== Macaca mulatta WFIKKN2, WAP, follistatin/kazal, immunoglobulin, kunitz and netrin domain containing 2 [F7GFJ7] ==

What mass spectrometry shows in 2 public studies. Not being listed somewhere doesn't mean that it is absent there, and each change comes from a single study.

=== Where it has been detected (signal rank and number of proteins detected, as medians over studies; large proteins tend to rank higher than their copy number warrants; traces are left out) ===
• cerebrospinal fluid | rank 100 of 750 (1 study)
• aqueous humor | rank 73 of 170 (1 study)

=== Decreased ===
• rejection ongoing vs surviving non-rejected graft — aqueous humor of rhesus macaques with porcine corneal xenografts — 2.6x (n=5)